Title: Protein content of healthy human carotid artery tissue

Carotid artery segments were collected at autopsy from people who died by suicide or trauma and had no cardiovascular disease. They serve as the healthy reference in a study of atherosclerotic plaques. Each whole tissue piece was homogenized, and its soluble proteins were measured by label-free data-independent mass spectrometry.

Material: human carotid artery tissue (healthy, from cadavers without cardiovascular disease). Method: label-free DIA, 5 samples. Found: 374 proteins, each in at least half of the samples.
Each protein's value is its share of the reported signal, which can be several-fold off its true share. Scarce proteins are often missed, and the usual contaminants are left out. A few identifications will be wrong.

1. ALB (Albumin) — 11%
2. ACTA2 (Actin, aortic smooth muscle) — 9.7%
3. HBB (Hemoglobin subunit beta) — 7.2%
4. ACTB (Actin, cytoplasmic 1) — 6.9%
5. VCAN (Versican core protein) — 6.4%
6. HBA2 (Hemoglobin subunit alpha) — 4.6%
7. MIF (Macrophage migration inhibitory factor) — 2.5%
8. VIM (Vimentin) — 2.4%
9. V-kappa-3 (Rheumatoid factor D5 light chain) — 2.1%
10. VTN (Vitronectin) — 1.8%
11. Q8TCD0 (Ig-like domain-containing protein) — 1.4%
12. HPX (Hemopexin) — 1.4%
13. ACTBL2 (Beta-actin-like protein 2) — 1.2%
14. IGHG2 (Immunoglobulin heavy constant gamma 2) — 1.1%
15. ORM1 (Alpha-1-acid glycoprotein 1) — 0.97%
16. SERPINA3 (Alpha-1-antichymotrypsin) — 0.9%
17. HBD (Hemoglobin subunit delta) — 0.85%
18. FLNA (Filamin-A) — 0.83%
19. TPM1 (Tropomyosin alpha-1 chain) — 0.73%
20. SAA1 (Serum amyloid A-1 protein) — 0.72%
21. FMOD (Fibromodulin) — 0.72%
22. HSPB1 (Heat shock protein beta-1) — 0.72%
23. ANXA2 (Annexin A2) — 0.72%
24. MFGE8 (Lactadherin) — 0.69%
25. LGALS1 (Galectin-1) — 0.62%
26. A0A5C2GNE5 (IG c698_heavy_IGHV3-21_IGHD4-17_IGHJ4) — 0.6%
27. TAGLN (Transgelin) — 0.59%
28. AOC3 (Amine oxidase [copper-containing] 3) — 0.56%
29. A0A024R825 — 0.55%
30. ACTN1 (Alpha-actinin-1) — 0.51%
31. SOD3 (Extracellular superoxide dismutase [Cu-Zn]) — 0.47%
32. APCS (Serum amyloid P-component) — 0.47%
33. CD9 (CD9 antigen) — 0.45%
34. FABP3 (Fatty acid-binding protein, heart) — 0.44%
35. GAPDH (Glyceraldehyde-3-phosphate dehydrogenase) — 0.44%
36. EFEMP1 (EGF-containing fibulin-like extracellular matrix protein 1) — 0.43%
37. B3KUD3 (Actin) — 0.42%
38. A0A7S5C248 (IGH c1684_heavy_IGHV3-11_IGHD3-9_IGHJ6) — 0.4%
39. C9 (Complement component C9) — 0.4%
40. SERPINA1 (Alpha-1-antitrypsin) — 0.39%
41. TPM2 (Beta tropomyosin isoform) — 0.39%
42. ACAN (Aggrecan core protein) — 0.39%
43. CNN1 (Calponin-1) — 0.39%
44. GSTP1 (Glutathione S-transferase P) — 0.36%
45. CLU (Clusterin) — 0.36%
46. TF (Serotransferrin) — 0.36%
47. CDH13 (Cadherin-13) — 0.35%
48. CALM1/CALM2/CALM3 (Calmodulin-1) — 0.35%
49. CRP (C-reactive protein) — 0.33%
50. S100A6 (Protein S100-A6) — 0.33%
51. DKFZp686I15212 (Ig-like domain-containing protein) — 0.32%
52. MYL6 (Myosin light polypeptide 6) — 0.31%
53. PFN1 (Profilin-1) — 0.3%
54. PKM (Pyruvate kinase PKM) — 0.3%
55. MB (Myoglobin) — 0.28%
56. PRELP (Prolargin) — 0.28%
57. AEBP1 (Adipocyte enhancer-binding protein 1) — 0.27%
58. COL12A1 (Collagen alpha-1(XII) chain) — 0.26%
59. POSTN (Periostin) — 0.26%
60. Q8NEJ1 (Ig-like domain-containing protein) — 0.26%
61. APOA1 (Apolipoprotein A-I) — 0.26%
62. BGN (Biglycan) — 0.25%
63. B4E2F9 (cDNA FLJ57038, highly similar to Filamin-A) — 0.24%
64. TAGLN2 (Transgelin-2) — 0.24%
65. ANXA5 (Annexin A5) — 0.23%
66. IGHA1 (Immunoglobulin heavy constant alpha 1) — 0.23%
67. TPM4 (Tropomyosin alpha-4 chain) — 0.23%
68. B4E1Z4 (Complement C2) — 0.22%
69. ANXA1 (Annexin A1) — 0.22%
70. IGL@ (IGL@ protein) — 0.21%
71. COL6A3 (Collagen alpha-3(VI) chain) — 0.21%
72. P0DOX7 (Immunoglobulin kappa light chain) — 0.2%
73. FGB (Fibrinogen beta chain) — 0.18%
74. MYL9 (Myosin regulatory light polypeptide 9) — 0.18%
75. APOE (Apolipoprotein E) — 0.18%
76. LUM (Lumican) — 0.17%
77. C3 (Complement C3) — 0.16%
78. VCL (Vinculin) — 0.16%
79. HP (Haptoglobin) — 0.16%
80. ANXA6 (Annexin A6) — 0.16%
81. LBP (Lipopolysaccharide-binding protein) — 0.14%
82. DEFA1/DEFA3 (Neutrophil defensin 1) — 0.14%
83. HSPA1A/HSPA1B (Heat shock 70 kDa protein 1A) — 0.14%
84. HBA1 (Alpha-globin) — 0.14%
85. FBLN5 (Fibulin-5) — 0.14%
86. SOD1 (Superoxide dismutase [Cu-Zn]) — 0.14%
87. PARK7 (Parkinson disease protein 7) — 0.14%
88. A0A5C2GP90 (IG c1122_heavy_IGHV3-7_IGHD3-3_IGHJ4) — 0.14%
89. ADH1B (All-trans-retinol dehydrogenase [NAD(+)] ADH1B) — 0.14%
90. LGALS3BP (Galectin-3-binding protein) — 0.13%
91. A0A024R462 — 0.13%
92. LYZ (Lysozyme C) — 0.13%
93. S100A4 (Protein S100-A4) — 0.13%
94. APOA4 (Apolipoprotein A-IV) — 0.13%
95. PRDX1 (Peroxiredoxin-1) — 0.12%
96. RAP1B (Ras-related protein Rap-1b) — 0.12%
97. D9IWP9 (Beta-2-glycoprotein 1) — 0.12%
98. MSN (Moesin) — 0.12%
99. CAP1 (Adenylyl cyclase-associated protein) — 0.12%
100. FGG (Fibrinogen gamma chain) — 0.12%
101. CP (Ceruloplasmin) — 0.12%
102. C1QC (Complement C1q subcomponent subunit C) — 0.12%
103. PPIA (Peptidyl-prolyl cis-trans isomerase A) — 0.11%
104. ENO1 (Alpha-enolase) — 0.11%
105. LDHA (L-lactate dehydrogenase A chain) — 0.11%
106. FABP4 (Fatty acid-binding protein, adipocyte) — 0.11%
107. B4DVJ0 (Glucose-6-phosphate isomerase) — 0.11%
108. GSN (Gelsolin) — 0.11%
109. CD81 (CD81 antigen) — 0.1%
110. F9 (Coagulation factor IX) — 0.1%
111. AZGP1 (Zinc-alpha-2-glycoprotein) — 0.1%
112. CFL1 (Cofilin-1) — 0.099%
113. AMBP (Protein AMBP) — 0.099%
114. A2M (Alpha-2-macroglobulin) — 0.098%
115. A0A024RAB6 — 0.096%
116. PEBP1 (Phosphatidylethanolamine-binding protein 1) — 0.095%
117. COL14A1 (Collagen alpha-1(XIV) chain) — 0.094%
118. PRDX6 (Peroxiredoxin-6) — 0.094%
119. LRG1 (Leucine-rich alpha-2-glycoprotein) — 0.093%
120. COL6A2 (Collagen alpha-2(VI) chain) — 0.093%
121. CLIC1 (Chloride intracellular channel protein 1) — 0.091%
122. SERPINF1 (Pigment epithelium-derived factor) — 0.091%
123. EMILIN1 (EMILIN-1) — 0.091%
124. TPI1 (Triosephosphate isomerase) — 0.09%
125. KNG1 (Kininogen-1) — 0.09%
126. OGN (Mimecan) — 0.089%
127. COL4A2 (Collagen alpha-2(IV) chain) — 0.087%
128. PDIA6 (Protein disulfide-isomerase A6) — 0.086%
129. FBLN1 (Fibulin-1) — 0.085%
130. A1BG (Alpha-1B-glycoprotein) — 0.083%
131. AHSG (Alpha-2-HS-glycoprotein) — 0.081%
132. ALDOA (Fructose-bisphosphate aldolase A) — 0.081%
133. COL18A1 (Collagen alpha-1(XVIII) chain) — 0.08%
134. S100A11 (Protein S100-A11) — 0.08%
135. FGA (Fibrinogen alpha chain) — 0.079%
136. HSPA8 (Heat shock cognate 71 kDa protein) — 0.078%
137. PSAP (Prosaposin) — 0.076%
138. H2AC11/H2AC7/H2AC12/… (Histone H2A type 1) — 0.071%
139. ANXA7 (Annexin A7) — 0.068%
140. GC (Vitamin D-binding protein) — 0.068%
141. FBN1 (Fibrillin-1) — 0.067%
142. C1QB (Complement C1q subcomponent subunit B) — 0.065%
143. MT2A/MT1E/MT1G/… (Metallothionein-2) — 0.065%
144. ATP5F1B (ATP synthase F(1) complex subunit beta, mitochondrial) — 0.065%
145. HTRA1 (Serine protease HTRA1) — 0.064%
146. SAA2 (Serum amyloid A-2 protein) — 0.063%
147. RSU1 (Ras suppressor protein 1) — 0.063%
148. COL6A1 (Collagen alpha-1(VI) chain) — 0.063%
149. PGK1 (Phosphoglycerate kinase 1) — 0.062%
150. PGM5 (Phosphoglucomutase-like protein 5) — 0.062%
151. S6BGE0 (IgG H chain) — 0.061%
152. IGHM (Immunoglobulin heavy constant mu) — 0.061%
153. B2M (Beta-2-microglobulin) — 0.06%
154. ANXA4 (Annexin A4) — 0.06%
155. PGAM1 (Phosphoglycerate mutase 1) — 0.06%
156. CFD (Complement factor D) — 0.059%
157. ALDH1A1 (Aldehyde dehydrogenase 1A1) — 0.059%
158. ADH5 (Alcohol dehydrogenase class-3) — 0.058%
159. NME2 (Nucleoside diphosphate kinase B) — 0.058%
160. CFH (Complement factor H) — 0.056%
161. PLS3 (Plastin-3) — 0.055%
162. ITGB1 (Integrin beta-1) — 0.055%
163. C4BPA (C4b-binding protein alpha chain) — 0.055%
164. TTR (Transthyretin) — 0.055%
165. CSRP1 (Cysteine and glycine-rich protein 1) — 0.054%
166. ITIH4 (Inter-alpha-trypsin inhibitor heavy chain H4) — 0.053%
167. THBS1 (Thrombospondin-1) — 0.053%
168. C1QA (Complement C1q subcomponent subunit A) — 0.053%
169. FERMT2 (Fermitin family homolog 2) — 0.052%
170. HSP90B1 (Endoplasmin) — 0.05%
171. RAC1 (Ras-related C3 botulinum toxin substrate 1) — 0.05%
172. PPIB (Peptidyl-prolyl cis-trans isomerase B) — 0.049%
173. MFAP4 (Microfibril-associated glycoprotein 4) — 0.049%
174. TLN1 (Talin-1) — 0.049%
175. ARHGDIA (Rho GDP-dissociation inhibitor 1) — 0.049%
176. YWHAZ (14-3-3 protein zeta/delta) — 0.048%
177. PPBP (Platelet basic protein) — 0.047%
178. IQGAP1 (Ras GTPase-activating-like protein IQGAP1) — 0.046%
179. LDHB (L-lactate dehydrogenase B chain) — 0.046%
180. TUBA1A (Tubulin alpha-1A chain) — 0.045%
181. NNMT (Nicotinamide N-methyltransferase) — 0.044%
182. FHL1 (Four and a half LIM domains protein 1) — 0.044%
183. CALD1 (Caldesmon) — 0.043%
184. PDIA3 (Protein disulfide-isomerase A3) — 0.043%
185. YWHAQ (14-3-3 protein theta) — 0.042%
186. PRDX2 (Peroxiredoxin-2) — 0.042%
187. CFL2 (Cofilin-2) — 0.041%
188. RPS27A (Ubiquitin-ribosomal protein eS31 fusion protein) — 0.04%
189. C5 (Complement C5) — 0.04%
190. CTSD (Cathepsin D) — 0.04%
191. EEF1A1 (Elongation factor 1-alpha) — 0.04%
192. ESD (S-formylglutathione hydrolase) — 0.039%
193. C4A (Complement C4-A) — 0.039%
194. PARVA (Alpha-parvin) — 0.039%
195. SERPING1 (Plasma protease C1 inhibitor) — 0.039%
196. ACTN4 (Alpha-actinin-4) — 0.038%
197. HRG (Histidine-rich glycoprotein) — 0.038%
198. DPYSL3 (Dihydropyrimidinase-related protein 3) — 0.037%
199. AHNAK (Neuroblast differentiation-associated protein AHNAK) — 0.037%
200. CYB5R3 (NADH-cytochrome b5 reductase 3) — 0.037%
201. MDH1 (Malate dehydrogenase, cytoplasmic) — 0.036%
202. RPLP1 (Large ribosomal subunit protein P1) — 0.036%
203. COL4A1 (Collagen alpha-1(IV) chain) — 0.036%
204. ATP5F1A (ATP synthase F(1) complex subunit alpha, mitochondrial) — 0.035%
205. HSPA5 (Endoplasmic reticulum chaperone BiP) — 0.035%
206. WDR1 (WD repeat-containing protein 1) — 0.035%
207. FBP1 (Fructose-1,6-bisphosphatase 1) — 0.034%
208. GPX3 (Glutathione peroxidase 3) — 0.034%
209. A8K3K1 (cDNA FLJ78096, highly similar to Homo sapiens actin, alpha, cardiac muscle (ACTC), mRNA) — 0.034%
210. RAB10 (Ras-related protein Rab-10) — 0.034%
211. ANXA11 (Annexin A11) — 0.033%
212. H4C1 (Histone H4) — 0.033%
213. CAPZB (F-actin-capping protein subunit beta) — 0.032%
214. DSTN (Destrin) — 0.032%
215. MCAM (Cell surface glycoprotein MUC18) — 0.032%
216. C8G (Complement component C8 gamma chain) — 0.031%
217. RHOC/RHOA (Rho-related GTP-binding protein RhoC) — 0.031%
218. PDLIM7 (PDZ and LIM domain protein 7) — 0.031%
219. CLIC4 (Chloride intracellular channel protein 4) — 0.029%
220. AMY1B/AMY1C/AMY1A (Alpha-amylase 1B) — 0.029%
221. CA1 (Carbonic anhydrase 1) — 0.029%
222. AGT (Angiotensinogen) — 0.029%
223. P4HB (Protein disulfide-isomerase) — 0.029%
224. PSME1 (Proteasome activator complex subunit 1) — 0.028%
225. MYH11 (Myosin-11) — 0.028%
226. ANXA3 (Annexin A3) — 0.027%
227. CLEC3B (Tetranectin) — 0.027%
228. C8A (Complement component C8 alpha chain) — 0.027%
229. ARPC4 (Actin-related protein 2/3 complex subunit 4) — 0.027%
230. PKM2 (Pyruvate kinase) — 0.025%
231. KRT19 (Keratin, type I cytoskeletal 19) — 0.024%
232. SOD2 (Superoxide dismutase [Mn], mitochondrial) — 0.024%
233. LAP3 (Cytosol aminopeptidase) — 0.024%
234. ITGA1 (Integrin alpha-1) — 0.023%
235. RNH1 (Ribonuclease inhibitor) — 0.023%
236. SELENBP1 (Methanethiol oxidase) — 0.023%
237. IDH1 (Isocitrate dehydrogenase [NADP] cytoplasmic) — 0.022%
238. AQP1 (Aquaporin-1) — 0.022%
239. IGFBP7 (Insulin-like growth factor-binding protein 7) — 0.022%
240. C6 (Complement component C6) — 0.021%
241. LTBP2 (Latent-transforming growth factor beta-binding protein 2) — 0.021%
242. MDH2 (Malate dehydrogenase, mitochondrial) — 0.021%
243. EHD2 (EH domain-containing protein 2) — 0.02%
244. CD14 (Monocyte differentiation antigen CD14) — 0.02%
245. MYH10 (Myosin-10) — 0.02%
246. A0A5C2GXA1 (IG c1583_light_IGKV2D-28_IGKJ2) — 0.02%
247. TGFBI (Transforming growth factor-beta-induced protein ig-h3) — 0.019%
248. ITIH1 (Inter-alpha-trypsin inhibitor heavy chain H1) — 0.019%
249. GSTO1 (Glutathione S-transferase omega-1) — 0.019%
250. CTSZ (Cathepsin Z) — 0.019%
251. GDI2 (Rab GDP dissociation inhibitor beta) — 0.019%
252. HSPE1 (10 kDa heat shock protein, mitochondrial) — 0.019%
253. S100A9 (Protein S100-A9) — 0.018%
254. TUBB (Tubulin beta chain) — 0.018%
255. CAND1 (Cullin-associated NEDD8-dissociated protein 1) — 0.018%
256. UBE2V1 (Ubiquitin-conjugating enzyme E2 variant 1) — 0.017%
257. ITGAV (Integrin alpha-V) — 0.017%
258. CAPZA2 (F-actin-capping protein subunit alpha-2) — 0.017%
259. ACTR3 (Actin-related protein 3) — 0.016%
260. GNB1 (Guanine nucleotide-binding protein G(I)/G(S)/G(T) subunit beta-1) — 0.016%
261. TUBA4A (Tubulin alpha-4A chain) — 0.016%
262. CAPN2 (Calpain-2 catalytic subunit) — 0.015%
263. ECHS1 (Enoyl-CoA hydratase, mitochondrial) — 0.015%
264. MYLK (Myosin light chain kinase, smooth muscle) — 0.015%
265. LTBP1 (Latent-transforming growth factor beta-binding protein 1) — 0.015%
266. PYGB (Glycogen phosphorylase, brain form) — 0.015%
267. ITIH2 (Inter-alpha-trypsin inhibitor heavy chain H2) — 0.015%
268. DDOST (Dolichyl-diphosphooligosaccharide--protein glycosyltransferase 48 kDa subunit) — 0.014%
269. LTBP4 (Latent-transforming growth factor beta-binding protein 4) — 0.014%
270. PLTP (Phospholipid transfer protein) — 0.014%
271. ITGA5 (Integrin alpha-5) — 0.013%
272. LAMC1 (Laminin subunit gamma-1) — 0.013%
273. THBS2 (Thrombospondin-2) — 0.013%
274. ARPC3 (Actin-related protein 2/3 complex subunit 3) — 0.012%
275. PDLIM1 (PDZ and LIM domain protein 1) — 0.012%
276. YWHAE (14-3-3 protein epsilon) — 0.012%
277. GANAB (Neutral alpha-glucosidase AB) — 0.012%
278. GYG1 (Glycogenin-1) — 0.012%
279. TKT (Transketolase) — 0.012%
280. S100A10 (Protein S100-A10) — 0.012%
281. HAPLN3 (Hyaluronan and proteoglycan link protein 3) — 0.012%
282. CA2 (Carbonic anhydrase 2) — 0.012%
283. HSP90AB1 (Heat shock protein HSP 90-beta) — 0.011%
284. HSPB6 (Heat shock protein beta-6) — 0.011%
285. APOB (Apolipoprotein B-100) — 0.011%
286. HSP90AA1 (Heat shock protein HSP 90-alpha) — 0.011%
287. YWHAG (14-3-3 protein gamma) — 0.011%
288. CLTC (Clathrin heavy chain 1) — 0.011%
289. CAV1 (Caveolin-1) — 0.011%
290. MYH9 (Myosin-9) — 0.01%
291. LAMP1 (Lysosome-associated membrane glycoprotein 1) — 0.01%
292. CFHR1 (Complement factor H-related protein 1) — 0.0097%
293. A0A5C2FVX6 (IGL c336_light_IGLV3-25_IGLJ3) — 0.0095%
294. EDIL3 (EGF-like repeat and discoidin I-like domain-containing protein 3) — 0.0094%
295. AK1 (Adenylate kinase isoenzyme 1) — 0.0092%
296. DDTL/DDT (D-dopachrome decarboxylase-like protein) — 0.0091%
297. CBR1 (Carbonyl reductase [NADPH] 1) — 0.0091%
298. H1-4 (Histone H1.4) — 0.0089%
299. ALDH2 (Aldehyde dehydrogenase, mitochondrial) — 0.0089%
300. NAMPT (Nicotinamide phosphoribosyltransferase) — 0.0088%
301. H2BC12/H2BC11 (Histone H2B type 1-K) — 0.0087%
302. C8B (Complement component C8 beta chain) — 0.0087%
303. TIMP1 (Metalloproteinase inhibitor 1) — 0.0087%
304. CSRP2 (Cysteine and glycine-rich protein 2) — 0.0086%
305. CALR (Calreticulin) — 0.0084%
306. EIF5A (Eukaryotic translation initiation factor 5A-1) — 0.0083%
307. ITGA8 (Integrin alpha-8) — 0.0079%
308. APOC1 (Apolipoprotein C-I) — 0.0078%
309. SPARCL1 (SPARC-like protein 1) — 0.0078%
310. PLG (Plasminogen) — 0.0074%
311. CD59 (CD59 glycoprotein) — 0.0073%
312. LTA4H (Leukotriene A-4 hydrolase) — 0.0071%
313. PRTN3 (Myeloblastin) — 0.007%
314. C7 (Complement component C7) — 0.0069%
315. CD47 (Leukocyte surface antigen CD47) — 0.0067%
316. LGALS3 (Galectin-3) — 0.0067%
317. APOA2 (Apolipoprotein A-II) — 0.0067%
318. TGM2 (Protein-glutamine gamma-glutamyltransferase 2) — 0.0067%
319. PLP2 (Proteolipid protein 2) — 0.0063%
320. LCP1 (Plastin-2) — 0.0062%
321. S100A8 (Protein S100-A8) — 0.0061%
322. MYO1C (Unconventional myosin-Ic) — 0.0059%
323. LAMB2 (Laminin subunit beta-2) — 0.0055%
324. DPYSL2 (Dihydropyrimidinase-related protein 2) — 0.0055%
325. CD55 (Complement decay-accelerating factor) — 0.0055%
326. PGM1 (Phosphoglucomutase-1) — 0.0052%
327. EEF2 (Elongation factor 2) — 0.0051%
328. ALDH1B1 (Aldehyde dehydrogenase X, mitochondrial) — 0.0049%
329. APOC3 (Apolipoprotein C-III) — 0.0048%
330. B4E1B2 (Serotransferrin) — 0.0045%
331. STOM (Stomatin) — 0.0045%
332. RAB11A/RAB11B (Ras-related protein Rab-11A) — 0.0044%
333. ABI3BP (Target of Nesh-SH3) — 0.0044%
334. SLC25A4 (ADP/ATP translocase 1) — 0.0042%
335. UBA1 (Ubiquitin-like modifier-activating enzyme 1) — 0.0042%
336. VCP (Transitional endoplasmic reticulum ATPase) — 0.0041%
337. TALDO1 (Transaldolase) — 0.0039%
338. CTSB (Cathepsin B) — 0.0039%
339. CAVIN1 (Caveolae-associated protein 1) — 0.0038%
340. PRDX3 (Thioredoxin-dependent peroxide reductase, mitochondrial) — 0.0038%
341. LMCD1 (LIM and cysteine-rich domains protein 1) — 0.0037%
342. BDH2 (Dehydrogenase/reductase SDR family member 6) — 0.0036%
343. PTGIS (Prostacyclin synthase) — 0.0036%
344. ITGA7 (Integrin alpha-7) — 0.0035%
345. CRYZ (Quinone oxidoreductase) — 0.0034%
346. F2 (Prothrombin) — 0.003%
347. A0A5C2GPB1 (IG c1225_heavy_IGHV3-30_IGHD3-3_IGHJ4) — 0.0026%
348. PPP2R1A (Serine/threonine-protein phosphatase 2A 65 kDa regulatory subunit A alpha isoform) — 0.0024%
349. PGD (6-phosphogluconate dehydrogenase, decarboxylating) — 0.0024%
350. A8K3B0 (phosphopyruvate hydratase) — 0.0023%
351. F13A1 (Coagulation factor XIII A chain) — 0.0022%
352. H3-3A (Histone H3.3) — 0.0022%
353. ORM2 (Alpha-1-acid glycoprotein 2) — 0.0021%
354. CRIP1 (Cysteine-rich protein 1) — 0.002%
355. F12 (Coagulation factor XII) — 0.002%
356. SLMAP (Sarcolemmal membrane-associated protein) — 0.0019%
357. LMOD1 (Leiomodin-1) — 0.0018%
358. DES (Desmin) — 0.0018%
359. SEPTIN2 (Septin-2) — 0.0017%
360. SLC25A3 (Solute carrier family 25 member 3) — 0.0016%
361. TINAGL1 (Tubulointerstitial nephritis antigen-like) — 0.0013%
362. GNAS (Guanine nucleotide-binding protein G(s) subunit alpha) — 0.0012%
363. YWHAB (14-3-3 protein beta/alpha) — 0.0011%
364. APOD (Apolipoprotein D) — 0.001%
365. PIGR (Polymeric immunoglobulin receptor) — 0.00099%
366. AK2 (Adenylate kinase 2, mitochondrial) — 0.00085%
367. VAT1 (Synaptic vesicle membrane protein VAT-1 homolog) — 0.00084%
368. MAP1B (Microtubule-associated protein 1B) — 0.00038%
369. CRYAB (Alpha-crystallin B chain) — 0.00036%
370. RPSA (Small ribosomal subunit protein uS2) — 0.00029%
371. NPC2 (NPC intracellular cholesterol transporter 2) — 0.00014%
372. JCHAIN (Immunoglobulin J chain) — 0.000084%
373. RRAS (Ras-related protein R-Ras) — 0.000045%
374. CKM (Creatine kinase M-type) — 0.000013%

Smooth-muscle contractile proteins sit near the top, including smooth-muscle actin, tropomyosin, transgelin, calponin and filamin-A, alongside matrix proteoglycans such as versican, fibromodulin and aggrecan. Albumin, hemoglobin chains, immunoglobulins and acute-phase proteins are also prominent. The tissue was taken post mortem and holds blood and plasma, so these proteins partly reflect trapped blood rather than the vessel wall itself.